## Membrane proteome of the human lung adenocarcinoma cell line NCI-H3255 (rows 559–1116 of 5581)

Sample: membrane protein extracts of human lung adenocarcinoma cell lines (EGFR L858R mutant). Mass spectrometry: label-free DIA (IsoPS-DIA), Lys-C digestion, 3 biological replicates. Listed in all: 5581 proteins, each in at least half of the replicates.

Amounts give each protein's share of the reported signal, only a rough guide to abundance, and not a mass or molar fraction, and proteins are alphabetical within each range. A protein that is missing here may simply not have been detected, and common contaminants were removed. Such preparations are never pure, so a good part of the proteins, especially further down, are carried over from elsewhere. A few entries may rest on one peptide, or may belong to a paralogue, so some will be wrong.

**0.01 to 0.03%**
ATP-binding cassette sub-family B member 6 (ABCB6); ATP-binding cassette sub-family F member 1 (ABCF1); ATP-binding cassette sub-family F member 2 (ABCF2); Very long-chain specific acyl-CoA dehydrogenase, mitochondrial (ACADVL); Acyl-CoA-binding domain-containing protein 5 (ACBD5); ATP-citrate synthase (ACLY); Aconitate hydratase, mitochondrial (ACO2); Lysosomal acid phosphatase (ACP2); Prostatic acid phosphatase (ACP3); Long-chain-fatty-acid--CoA ligase 4 (ACSL4); Long-chain-fatty-acid--CoA ligase 5 (ACSL5); Actin-related protein 2 (ACTR2); Adenosine deaminase domain-containing protein 2 (ADAD2); Disintegrin and metalloproteinase domain-containing protein 15 (ADAM15); Adenylate cyclase type 7 (ADCY7); Adhesion G protein-coupled receptor E5 (ADGRE5); Adhesion G-protein coupled receptor G1 (ADGRG1).
Adhesion G-protein coupled receptor G6 (ADGRG6); ADP-dependent glucokinase (ADPGK); Anterior gradient protein 2 homolog (AGR2); Type-1 angiotensin II receptor-associated protein (AGTRAP); Adenosylhomocysteinase (AHCY); A-kinase anchor protein 1, mitochondrial (AKAP1); A-kinase anchor protein 12 (AKAP12); Aldo-keto reductase family 1 member B1 (AKR1B1); Delta-1-pyrroline-5-carboxylate synthase (ALDH18A1); Chitobiosyldiphosphodolichol beta-mannosyltransferase (ALG1); Dol-P-Man:Man(7)GlcNAc(2)-PP-Dol alpha-1,6-mannosyltransferase (ALG12); Alpha-1,3/1,6-mannosyltransferase ALG2 (ALG2); Ankyrin-2 (ANK2); Ankyrin repeat and LEM domain-containing protein 2 (ANKLE2); Ankyrin repeat domain-containing protein 22 (ANKRD22); Anoctamin-10 (ANO10); Anoctamin-5 (ANO5).
Annexin A1 (ANXA1); Annexin A5 (ANXA5); AP-2 complex subunit beta (AP2B1); AP-2 complex subunit mu (AP2M1); Apoptosis inhibitor 5 (API5); Amyloid beta precursor like protein 2 (APLP2); Rho GTPase-activating protein 1 (ARHGAP1); Rho GDP-dissociation inhibitor 1 (ARHGDIA); ADP-ribosylation factor-like protein 5A (ARL5A); ADP-ribosylation factor-like protein 6 (ARL6); Actin-related protein 2/3 complex subunit 2 (ARPC2); Actin-related protein 2/3 complex subunit 4 (ARPC4); Acid ceramidase (ASAH1); ATPase family AAA domain-containing protein 3A (ATAD3A); ATPase family AAA domain-containing protein 3B (ATAD3B); Bifunctional purine biosynthesis protein ATIC (ATIC); Potassium-transporting ATPase alpha chain 2 (ATP12A).
Sarcoplasmic/endoplasmic reticulum calcium ATPase 1 (ATP2A1); Plasma membrane calcium-transporting ATPase 4 (ATP2B4); Calcium-transporting ATPase type 2C member 1 (ATP2C1); V-type proton ATPase subunit S1 (ATP6AP1); V-type proton ATPase 116 kDa subunit a 2 (ATP6V0A2); V-type proton ATPase subunit d 1 (ATP6V0D1); Phospholipid-transporting ATPase IA (ATP8A1); Phospholipid-transporting ATPase IC (ATP8B1); Phospholipid-transporting ATPase ID (ATP8B2); Probable phospholipid-transporting ATPase IIB (ATP9B); Galactosylgalactosylxylosylprotein 3-beta-glucuronosyltransferase 3 (B3GAT3); Beta-1,4-galactosyltransferase 4 (B4GALT4); Beta-1,4-galactosyltransferase 7 (B4GALT7); BAR/IMD domain-containing adapter protein 2-like 1 (BAIAP2L1); Brain acid soluble protein 1 (BASP1); B-cell receptor-associated protein 29 (BCAP29); Bcl-2-like protein 13 (BCL2L13).
Mitochondrial chaperone BCS1 (BCS1L); BET1 homolog (BET1); Vesicle transport protein SEC20 (BNIP1); eIF5-mimic protein 2 (BZW1); eIF5-mimic protein 1 (BZW2); Guided entry of tail-anchored proteins factor CAMLG (CAMLG); Cullin-associated NEDD8-dissociated protein 1 (CAND1); Soluble calcium-activated nucleotidase 1 (CANT1); Calpain small subunit 1 (CAPNS1); F-actin-capping protein subunit beta (CAPZB); Peripheral plasma membrane protein CASK (CASK); Caveolin-1 (CAV1); Coiled-coil domain-containing protein 134 (CCDC134); Cell cycle progression protein 1 (CCPG1); T-complex protein 1 subunit beta (CCT2); T-complex protein 1 subunit delta (CCT4); T-complex protein 1 subunit epsilon (CCT5).
T-complex protein 1 subunit eta (CCT7); T-complex protein 1 subunit theta (CCT8); CD109 antigen (CD109); CD151 antigen (CD151); Sialomucin core protein 24 (CD164); CD320 antigen (CD320); CD44 antigen (CD44); Membrane cofactor protein (CD46); Complement decay-accelerating factor (CD55); Cadherin-3 (CDH3); Cyclin-dependent kinase 1 (CDK1); Threonylcarbamoyladenosine tRNA methylthiotransferase (CDKAL1); Phosphatidate cytidylyltransferase 1 (CDS1); Cell adhesion molecule CEACAM1 (CEACAM1); Choline/ethanolaminephosphotransferase 1 (CEPT1); Coiled-coil-helix-coiled-coil-helix domain-containing protein 2 (CHCHD2); Charged multivesicular body protein 6 (CHMP6).
CDGSH iron-sulfur domain-containing protein 1 (CISD1); Chloride channel CLIC-like protein 1 (CLCC1); Chloride intracellular channel protein 1 (CLIC1); Protein CMSS1 (CMSS1); Metal transporter CNNM4 (CNNM4); Procollagen galactosyltransferase 1 (COLGALT1); Coatomer subunit alpha (COPA); Coatomer subunit epsilon (COPE); Coronin-1C (CORO1C); Cytochrome c oxidase assembly protein COX20, mitochondrial (COX20); Cytochrome c oxidase subunit 7C, mitochondrial (COX7C); Protein crumbs homolog 3 (CRB3); Crk-like protein (CRKL); Cytokine receptor-like factor 1 (CRLF1); Casein kinase I isoform gamma-1 (CSNK1G1); cTAGE family member 9 (CTAGE9); Catenin alpha-1 (CTNNA1).
Protein CASP (CUX1); Transmembrane ascorbate-dependent reductase CYB561 (CYB561); Cytoplasmic FMR1-interacting protein 1 (CYFIP1); Cytochrome P450 20A1 (CYP20A1); CYFIP-related Rac1 interactor B (CYRIB); Disheveled-associated activator of morphogenesis 1 (DAAM1); Dolichyl-diphosphooligosaccharide--protein glycosyltransferase subunit DAD1 (DAD1); Diacylglycerol lipase-beta (DAGLB); Aspartate--tRNA ligase, mitochondrial (DARS2); Spliceosome RNA helicase DDX39B (DDX39B); ATP-dependent RNA helicase DDX3X (DDX3X); Probable ATP-dependent RNA helicase DDX5 (DDX5); DENN domain-containing protein 11 (DENND11); ATP-dependent RNA helicase DHX15 (DHX15); Dihydrolipoyllysine-residue acetyltransferase component of pyruvate dehydrogenase complex, mitochondrial (DLAT); DnaJ homolog subfamily B member 11 (DNAJB11); DnaJ homolog subfamily C member 11 (DNAJC11).
DnaJ homolog subfamily C member 16 (DNAJC16); Mitochondrial import inner membrane translocase subunit TIM14 (DNAJC19); DnaJ homolog subfamily C member 25 (DNAJC25); Dolichol-phosphate mannosyltransferase subunit 1 (DPM1); Desmoplakin (DSP); Dysferlin (DYSF); 3-beta-hydroxysteroid-Delta(8),Delta(7)-isomerase (EBP); Endothelin-1 receptor (EDNRA); Elongation factor 1-alpha 2 (EEF1A2); Elongation factor 1-beta (EEF1B2); Elongation factor 1-delta (EEF1D); EH domain-containing protein 1 (EHD1); Eukaryotic translation initiation factor 2 subunit 2 (EIF2S2); Eukaryotic translation initiation factor 4 gamma 1 (EIF4G1); Eukaryotic translation initiation factor 5A-1 (EIF5A/EIF5A2); ELMO domain-containing protein 2 (ELMOD2); Embigin (EMB).
ER membrane protein complex subunit 3 (EMC3); Glutamyl aminopeptidase (ENPEP); Bis(5'-adenosyl)-triphosphatase ENPP4 (ENPP4); Ectonucleoside triphosphate diphosphohydrolase 3 (ENTPD3); Ectonucleoside triphosphate diphosphohydrolase 6 (ENTPD6); Band 4.1-like protein 5 (EPB41L5); Ephrin type-B receptor 3 (EPHB3); Bifunctional glutamate/proline--tRNA ligase (EPRS1); Receptor tyrosine-protein kinase erbB-3 (ERBB3); Erbin (ERBIN); ERO1-like protein alpha (ERO1A); Endoplasmic reticulum resident protein 29 (ERP29); Acyl-CoA 6-desaturase (FADS2); FAS-associated factor 2 (FAF2); Protein FAM162A (FAM162A); Glycosaminoglycan xylosylkinase (FAM20B); Protein FAM234A (FAM234A).
Uncharacterized protein FAM241A (FAM241A); Fatty acid synthase (FASN); IgG receptor FcRn large subunit p51 (FCGRT); Squalene synthase (FDFT1); Mitochondrial fission 1 protein (FIS1); Acyl-coenzyme A diphosphatase FITM2 (FITM2); Peptidyl-prolyl cis-trans isomerase FKBP8 (FKBP8); Filamin-B (FLNB); Choline/ethanolamine transporter FLVCR2 (FLVCR2); Fibronectin type-III domain-containing protein 3A (FNDC3A); Fibronectin type III domain-containing protein 3B (FNDC3B); Tissue alpha-L-fucosidase (FUCA1); FUN14 domain-containing protein 2 (FUNDC2); RNA-binding protein FUS (FUS); Glucose-6-phosphate 1-dehydrogenase (G6PD); Polypeptide N-acetylgalactosaminyltransferase 10 (GALNT10); Glutaryl-CoA dehydrogenase, mitochondrial (GCDH).
Stalled ribosome sensor GCN1 (GCN1); Glycerophosphodiester phosphodiesterase 1 (GDE1); Glutathione hydrolase 1 proenzyme (GGT1); Glutathione hydrolase 5 proenzyme (GGT5); D-glucuronyl C5-epimerase (GLCE); Golgi apparatus protein 1 (GLG1); Golgi-associated plant pathogenesis-related protein 1 (GLIPR2); Glutaredoxin-3 (GLRX3); Glutamate dehydrogenase 1, mitochondrial (GLUD1); Guanine nucleotide-binding protein G(s) subunit alpha isoforms short (GNAS); Guanine nucleotide-binding protein G(I)/G(S)/G(T) subunit beta-2 (GNB2); Guanine nucleotide-binding protein G(I)/G(S)/G(T) subunit beta-3 (GNB3); Guanine nucleotide-binding protein subunit beta-4 (GNB4); Guanine nucleotide-binding protein G(I)/G(S)/G(O) subunit gamma-12 (GNG12); N-acetylglucosamine-6-sulfatase (GNS); Golgin subfamily A member 5 (GOLGA5); Glucose-6-phosphate isomerase (GPI).
Protein GPR107 (GPR107); Protein GPR108 (GPR108); GTP-binding protein 1 (GTPBP1); Histone H2AX (H2AX); Very-long-chain (3R)-3-hydroxyacyl-CoA dehydratase 2 (HACD2); Trifunctional enzyme subunit alpha, mitochondrial (HADHA); Trifunctional enzyme subunit beta, mitochondrial (HADHB); Beta-hexosaminidase subunit beta (HEXB); Adenosine 5'-monophosphoramidase HINT2 (HINT2); Heme oxygenase 2 (HMOX2); Heterogeneous nuclear ribonucleoprotein A1 (HNRNPA1); Heterogeneous nuclear ribonucleoproteins C1/C2 (HNRNPC); Heterogeneous nuclear ribonucleoprotein D0 (HNRNPD); Heterogeneous nuclear ribonucleoprotein R (HNRNPR); Heterogeneous nuclear ribonucleoprotein U-like protein 1 (HNRNPUL1); Heterochromatin protein 1-binding protein 3 (HP1BP3); Heparan sulfate 2-O-sulfotransferase 1 (HS2ST1).
3-hydroxyacyl-CoA dehydrogenase type-2 (HSD17B10); 10 kDa heat shock protein, mitochondrial (HSPE1); Isoleucine--tRNA ligase, cytoplasmic (IARS1); Protein-S-isoprenylcysteine O-methyltransferase (ICMT); Isocitrate dehydrogenase [NADP] cytoplasmic (IDH1); Isocitrate dehydrogenase [NADP], mitochondrial (IDH2); Insulin-like growth factor 1 receptor (IGF1R); Immunoglobulin superfamily member 3 (IGSF3); Immunoglobulin superfamily member 8 (IGSF8); Inhibitor of nuclear factor kappa-B kinase-interacting protein (IKBIP); Interleukin-1 receptor type 1 (IL1R1); Interleukin-1 receptor accessory protein (IL1RAP); Interleukin enhancer-binding factor 3 (ILF3); 2-hydroxyacyl-CoA lyase 2 (ILVBL); Insulin receptor (INSR); Ras GTPase-activating-like protein IQGAP3 (IQGAP3); T-cell immunomodulatory protein (ITFG1).
Integrin alpha-1 (ITGA1); Tyrosine-protein kinase JAK1 (JAK1); Uncharacterized protein KIAA2013 (KIAA2013); Kinase D-interacting substrate of 220 kDa (KIDINS220); Keratin, type I cytoskeletal 19 (KRT19); Dolichyl-diphosphooligosaccharide--protein glycosyltransferase subunit KCP2 (KRTCAP2); Ragulator complex protein LAMTOR2 (LAMTOR2); LanC-like protein 2 (LANCL2); Delta(14)-sterol reductase LBR (LBR); Lysocardiolipin acyltransferase 1 (LCLAT1); Lipid droplet assembly factor 1 (LDAF1); Low-density lipoprotein receptor (LDLR); Galectin-3-binding protein (LGALS3BP); Lipase maturation factor 2 (LMF2); Prelamin-A/C (LMNA); Lamin-B1 (LMNB1); Leucine-rich repeat-containing protein 57 (LRRC57).
Volume-regulated anion channel subunit LRRC8D (LRRC8D); Lanosterol synthase (LSS); Tumor necrosis factor receptor superfamily member 3 (LTBR); Cation-dependent mannose-6-phosphate receptor (M6PR); Core histone macro-H2A.1 (MACROH2A1); Melanoma-associated antigen D2 (MAGED2); Mannosyl-oligosaccharide 1,2-alpha-mannosidase IB (MAN1A2); Endoplasmic reticulum mannosyl-oligosaccharide 1,2-alpha-mannosidase (MAN1B1); Amine oxidase [flavin-containing] A (MAOA); E3 ubiquitin-protein ligase MARCHF6 (MARCHF6); Myristoylated alanine-rich C-kinase substrate (MARCKS); MARCKS-related protein (MARCKSL1); MAP/microtubule affinity-regulating kinase 3 (MARK3); Membrane-bound glycerophospholipid O-acyltransferase 1 (MBOAT1); Cell surface glycoprotein MUC18 (MCAM); DNA replication licensing factor MCM3 (MCM3); Calcium uniporter protein, mitochondrial (MCU).
Malate dehydrogenase, mitochondrial (MDH2); Tyrosine-protein kinase Mer (MERTK); Hepatocyte growth factor receptor (MET); Alpha-1,3-mannosyl-glycoprotein 2-beta-N-acetylglucosaminyltransferase (MGAT1); Glutathione S-transferase 3, mitochondrial (MGST3); Melanoma inhibitory activity protein 2 (MIA2); Neprilysin (MME); ER membrane protein complex subunit 5 (MMGT1); 72 kDa type IV collagenase (MMP2); Motile sperm domain-containing protein 2 (MOSPD2); Mitochondrial pyruvate carrier 2 (MPC2); Myelin protein zero-like protein 1 (MPZL1); Large ribosomal subunit protein uL11m (MRPL11); Large ribosomal subunit protein uL29m (MRPL47); Cytochrome c oxidase subunit 2 (MT-CO2); Mitochondrial amidoxime reducing component 2 (MTARC2); Mitochondrial carrier homolog 2 (MTCH2).
C-1-tetrahydrofolate synthase, cytoplasmic (MTHFD1); Methionine synthase (MTR); Myb-binding protein 1A (MYBBP1A); Putative uncharacterized protein MYH16 (MYH16); Unconventional myosin-Id (MYO1D); Unconventional myosin-VI (MYO6); Probable N-acetyltransferase 14 (NAT14); Nicastrin (NCSTN); Nucleoporin NDC1 (NDC1); Bifunctional heparan sulfate N-deacetylase/N-sulfotransferase 1 (NDST1); NADH dehydrogenase [ubiquinone] 1 alpha subcomplex subunit 3 (NDUFA3); NADH dehydrogenase [ubiquinone] 1 alpha subcomplex subunit 9, mitochondrial (NDUFA9); NADH dehydrogenase [ubiquinone] 1 alpha subcomplex assembly factor 4 (NDUFAF4); NADH dehydrogenase [ubiquinone] 1 beta subcomplex subunit 10 (NDUFB10); NADH dehydrogenase [ubiquinone] 1 subunit C2 (NDUFC2); Nectin-2 (NECTIN2); Protein NipSnap homolog 2 (NIPSNAP2).
Cytosolic 5'-nucleotidase 3A (NT5C3A); Nucleobindin-2 (NUCB2); Nuclear pore membrane glycoprotein 210 (NUP210); Ornithine aminotransferase, mitochondrial (OAT); Dynamin-like GTPase OPA1, mitochondrial (OPA1); Mitochondrial inner membrane protein OXA1L (OXA1L); Succinyl-CoA:3-ketoacid coenzyme A transferase 1, mitochondrial (OXCT1); Polyadenylate-binding protein 1 (PABPC1); Platelet-activating factor acetylhydrolase 2, cytoplasmic (PAFAH2); Paralemmin-3 (PALM3); Poly [ADP-ribose] polymerase 1 (PARP1); Poly(rC)-binding protein 2 (PCBP2); Programmed cell death 6-interacting protein (PDCD6IP); p53 apoptosis effector related to PMP-22 (PERP); Peroxisomal membrane protein PEX13 (PEX13); Peroxisomal membrane protein PEX16 (PEX16); Peroxisomal biogenesis factor 3 (PEX3).
ATP-dependent 6-phosphofructokinase, liver type (PFKL); Acyltransferase PGAP2 (PGAP2); 6-phosphogluconate dehydrogenase, decarboxylating (PGD); Membrane-associated progesterone receptor component 1 (PGRMC1); D-3-phosphoglycerate dehydrogenase (PHGDH); Phosphatidylinositol 4-kinase alpha (PI4KA); Phosphatidylinositol N-acetylglucosaminyltransferase subunit A (PIGA); GPI ethanolamine phosphate transferase 2, catalytic subunit (PIGG); GPI-anchor transamidase component PIGT (PIGT); GPI-anchor transamidase component PIGU (PIGU); Phospholipase D1 (PLD1); Plexin-A1 (PLXNA1); Plexin-A2 (PLXNA2); Plexin-D1 (PLXND1); Podocalyxin (PODXL); Protein O-mannose kinase (POMK); Serine/threonine-protein phosphatase 2A 65 kDa regulatory subunit A alpha isoform (PPP2R1A).
Serine/threonine-protein phosphatase 2A 56 kDa regulatory subunit delta isoform (PPP2R5D); Peroxiredoxin-5, mitochondrial (PRDX5); Protein arginine N-methyltransferase 1 (PRMT1); Pre-mRNA-processing factor 6 (PRPF6); Prostasin (PRSS8); Gamma-secretase subunit PEN-2 (PSENEN); Proteasome subunit alpha type-7 (PSMA7); 26S proteasome regulatory subunit 4 (PSMC1); 26S proteasome regulatory subunit 7 (PSMC2); 26S proteasome regulatory subunit 6A (PSMC3); 26S proteasome regulatory subunit 8 (PSMC5); Polypyrimidine tract-binding protein 1 (PTBP1); Receptor-type tyrosine-protein phosphatase alpha (PTPRA); Receptor-type tyrosine-protein phosphatase epsilon (PTPRE); Receptor-type tyrosine-protein phosphatase gamma (PTPRG); Receptor-type tyrosine-protein phosphatase eta (PTPRJ); Pituitary tumor-transforming gene 1 protein-interacting protein (PTTG1IP).
Poliovirus receptor (PVR); Peroxisomal membrane protein 4 (PXMP4); Glycogen phosphorylase, liver form (PYGL); Sulfhydryl oxidase 2 (QSOX2); Ras-related protein Rab-12 (RAB12); Ras-related protein Rab-21 (RAB21); Ras-related protein Rab-22A (RAB22A); Ras-related protein Rab-7L1 (RAB29); Ras-related protein Rab-31 (RAB31); Ras-related protein Rab-33B (RAB33B); Ras-related protein Rab-35 (RAB35); Ras-related protein Rab-37 (RAB37); Ras-related protein Rab-38 (RAB38); Ras-related protein Rab-43 (RAB43); Ras-related protein Rab-5B (RAB5B); Ras-related protein Rab-6B (RAB6B); Ras-related protein Rab-9A (RAB9A).
Small ribosomal subunit protein RACK1 (RACK1); Ran-specific GTPase-activating protein (RANBP1); Ras-related protein Rap-1A (RAP1A); Retinol dehydrogenase 10 (RDH10); Regulator of G-protein signaling 20 (RGS20); Transforming protein RhoA (RHOA); Rho-related BTB domain-containing protein 3 (RHOBTB3); Rho-related GTP-binding protein RhoG (RHOG); Mitochondrial Rho GTPase 2 (RHOT2); Regulator of microtubule dynamics protein 3 (RMDN3); E3 ubiquitin-protein ligase RNF139 (RNF139); Large ribosomal subunit protein uL16 (RPL10); Large ribosomal subunit protein eL15 (RPL15); Large ribosomal subunit protein uL22 (RPL17); Large ribosomal subunit protein eL20 (RPL18A); Large ribosomal subunit protein eL21 (RPL21); Large ribosomal subunit protein eL29 (RPL29).
Large ribosomal subunit protein eL30 (RPL30); Large ribosomal subunit protein eL31 (RPL31); Large ribosomal subunit protein uL29 (RPL35); Large ribosomal subunit protein uL18 (RPL5); Large ribosomal subunit protein P2 (RPLP2); Small ribosomal subunit protein uS11 (RPS14); Small ribosomal subunit protein uS8 (RPS15A); Small ribosomal subunit protein eS17 (RPS17); Small ribosomal subunit protein uS5 (RPS2); Small ribosomal subunit protein eS24 (RPS24); Small ribosomal subunit protein eS26 (RPS26); Small ribosomal subunit protein uS7 (RPS5); Small ribosomal subunit protein uS2B (RPSA2/RPSA); Ras-related protein R-Ras2 (RRAS2); Ribosome-binding protein 1 (RRBP1); Ribosomal L1 domain-containing protein 1 (RSL1D1); Reticulon-4 (RTN4).
RUS family member 1 (RUSF1); Protein S100-A14 (S100A14); Protein S100-P (S100P); Small COPII coat GTPase SAR1A (SAR1A); Secretory carrier-associated membrane protein 1 (SCAMP1); Secretory carrier-associated membrane protein 4 (SCAMP4); Scavenger receptor class B member 1 (SCARB1); Protein scribble homolog (SCRIB); 45 kDa calcium-binding protein (SDF4); Signal peptidase complex catalytic subunit SEC11A (SEC11A); Vesicle-trafficking protein SEC22a (SEC22A); Protein transport protein Sec31A (SEC31A); Protein transport protein Sec61 subunit alpha isoform 1 (SEC61A1); Protein sel-1 homolog 3 (SEL1L3); Thioredoxin reductase-like selenoprotein T (SELENOT); Septin-2 (SEPTIN2); Splicing factor 3B subunit 1 (SF3B1).
Vesicle transport protein SFT2C (SFT2D3); Serine hydroxymethyltransferase, mitochondrial (SHMT2); Single Ig IL-1-related receptor (SIGIRR); Solute carrier family 12 member 7 (SLC12A7); Monocarboxylate transporter 4 (SLC16A3); Sialin (SLC17A5); Reduced folate transporter (SLC19A1); Solute carrier family 22 member 23 (SLC22A23); Solute carrier family 23 member 2 (SLC23A2); Electrogenic aspartate/glutamate antiporter SLC25A12, mitochondrial (SLC25A12); Peroxisomal membrane protein PMP34 (SLC25A17); Mitochondrial glutamate carrier 1 (SLC25A22); Long-chain fatty acid transport protein 4 (SLC27A4); Zinc transporter 6 (SLC30A6); Acetyl-coenzyme A transporter 1 (SLC33A1); Sodium-dependent phosphate transport protein 2B (SLC34A2); SLC35A4 upstream open reading frame protein (SLC35A4).
Adenosine 3'-phospho 5'-phosphosulfate transporter 2 (SLC35B3); Solute carrier family 35 member E1 (SLC35E1); Solute carrier family 35 member F2 (SLC35F2); Solute carrier family 38 member 10 (SLC38A10); Sodium-coupled neutral amino acid symporter 2 (SLC38A2); Zinc transporter ZIP3 (SLC39A3); Zinc transporter SLC39A7 (SLC39A7); Solute carrier family 41 member 3 (SLC41A3); Choline transporter-like protein 1 (SLC44A1); Choline transporter-like protein 2 (SLC44A2); Cystine/glutamate transporter (SLC7A11); Sodium/hydrogen exchanger 1 (SLC9A1); Sodium/hydrogen exchanger 7 (SLC9A7); Sarcolemmal membrane-associated protein (SLMAP); SWI/SNF-related matrix-associated actin-dependent regulator of chromatin subfamily A member 5 (SMARCA5); Staphylococcal nuclease domain-containing protein 1 (SND1); U5 small nuclear ribonucleoprotein 200 kDa helicase (SNRNP200).
U2 small nuclear ribonucleoprotein A' (SNRPA1); Small nuclear ribonucleoprotein Sm D3 (SNRPD3); Sorting nexin-12 (SNX12); Sorting nexin-3 (SNX3); Sterol O-acyltransferase 1 (SOAT1); Signal peptidase complex subunit 2 (SPCS2); Protein sprouty homolog 1 (SPRY1); Squalene monooxygenase (SQLE); Sulfide:quinone oxidoreductase, mitochondrial (SQOR); Signal recognition particle 9 kDa protein (SRP9); Signal recognition particle receptor subunit alpha (SRPRA); CMP-N-acetylneuraminate-beta-galactosamide-alpha-2,3-sialyltransferase 4 (ST3GAL4); Signal transducer and activator of transcription 1-alpha/beta (STAT1); Signal transducer and activator of transcription 3 (STAT3); Stomatin-like protein 2, mitochondrial (STOML2); Steryl-sulfatase (STS); Syntaxin-3 (STX3).
Syntaxin-4 (STX4); Syntaxin-6 (STX6); Syntaxin-8 (STX8); Inactive C-alpha-formylglycine-generating enzyme 2 (SUMF2); FACT complex subunit SPT16 (SUPT16H); Small VCP/p97-interacting protein (SVIP); Synaptophysin-like protein 1 (SYPL1); Protein SYS1 homolog (SYS1); Tumor-associated calcium signal transducer 2 (TACSTD2); Transaldolase (TALDO1); Tax1-binding protein 1 (TAX1BP1); T-complex protein 1 subunit alpha (TCP1); Testis-expressed protein 264 (TEX264); Thrombomodulin (THBD); Thrombospondin-1 (THBS1); Transketolase (TKT); Talin-1 (TLN1).
Delta(14)-sterol reductase TM7SF2 (TM7SF2); Transmembrane 7 superfamily member 3 (TM7SF3); Transmembrane emp24 domain-containing protein 7 (TMED7); Transmembrane emp24 domain-containing protein 9 (TMED9); Transmembrane protein 106B (TMEM106B); Voltage-gated monoatomic cation channel TMEM109 (TMEM109); Transmembrane protein 120A (TMEM120A); Transmembrane protein 126A (TMEM126A); Transmembrane protein 135 (TMEM135); Transmembrane protein 164 (TMEM164); Transmembrane protein 181 (TMEM181); Transmembrane protein 184A (TMEM184A); Transmembrane protein 237 (TMEM237); Membralin (TMEM259); Transmembrane protein 41A (TMEM41A); Transmembrane protein 50A (TMEM50A); Transmembrane protein 50B (TMEM50B).
Transmembrane protein 62 (TMEM62); Mechanosensitive cation channel TMEM63A (TMEM63A); Mechanosensitive cation channel TMEM63B (TMEM63B); Transmembrane protein 87B (TMEM87B); Lamina-associated polypeptide 2, isoforms beta/gamma (TMPO); Thiol S-methyltransferase TMT1A (TMT1A); DNA topoisomerase 1 (TOP1); Torsin-1A-interacting protein 1 (TOR1AIP1); Triosephosphate isomerase (TPI1); Protein-tyrosine sulfotransferase 1 (TPST1); Transcription intermediary factor 1-beta (TRIM28); Short transient receptor potential channel 6 (TRPC6); Tetraspanin-6 (TSPAN6); Translocator protein (TSPO); Tubulin alpha-3C chain (TUBA3C/TUBA3D); Thioredoxin (TXN); Thioredoxin domain-containing protein 17 (TXNDC17).
S-adenosyl-L-methionine-dependent tRNA 4-demethylwyosine synthase TYW1 (TYW1); SUMO-conjugating enzyme UBC9 (UBE2I); Ubiquitin domain-containing protein 1 (UBTD1); E3 UFM1-protein ligase 1 (UFL1); Ufm1-specific protease 2 (UFSP2); UDP-glucose 6-dehydrogenase (UGDH); UL16-binding protein 3 (ULBP3); Cytochrome b-c1 complex subunit 7 (UQCRB); Cytochrome b-c1 complex subunit 2, mitochondrial (UQCRC2); Cytochrome b-c1 complex subunit Rieske, mitochondrial (UQCRFS1); Ubiquitin carboxyl-terminal hydrolase 24 (USP24); UDP-glucuronic acid decarboxylase 1 (UXS1); Vesicle-associated membrane protein 8 (VAMP8); Valine--tRNA ligase (VARS1); Synaptic vesicle membrane protein VAT-1 homolog (VAT1); Vitamin K epoxide reductase complex subunit 1-like protein 1 (VKORC1L1); Vacuole membrane protein 1 (VMP1).
Vacuolar protein sorting-associated protein 35 (VPS35); Vacuolar protein sorting-associated protein 45 (VPS45); Vesicle transport through interaction with t-SNAREs homolog 1B (VTI1B); WD repeat-containing protein 1 (WDR1); Exportin-1 (XPO1); Solute carrier family 53 member 1 (XPR1); X-ray repair cross-complementing protein 6 (XRCC6); Protein YIPF1 (YIPF1); Protein YIPF3 (YIPF3); Synaptobrevin homolog YKT6 (YKT6); ATP-dependent zinc metalloprotease YME1L1 (YME1L1); 14-3-3 protein beta/alpha (YWHAB); 14-3-3 protein epsilon (YWHAE); Palmitoyltransferase ZDHHC3 (ZDHHC3).